**Flavobacterium johnsoniae Fjoh_0830 (Protein tas)**

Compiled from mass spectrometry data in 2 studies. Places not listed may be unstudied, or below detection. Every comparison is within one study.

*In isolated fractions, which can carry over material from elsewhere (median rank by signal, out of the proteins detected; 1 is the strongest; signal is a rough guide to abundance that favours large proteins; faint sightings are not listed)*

cultured cells, culture medium — no. 360 of 1200 (1 study)
cultured cells, soluble fraction — no. 650 of 2400 (1 study)

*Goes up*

BamA depletion (aTC removed 6 h) vs BamA induced (with aTC), in membranes of Flavobacterium johnsoniae UW101 bamA depletion strain grown in CYE medium: 2.1× (n=3)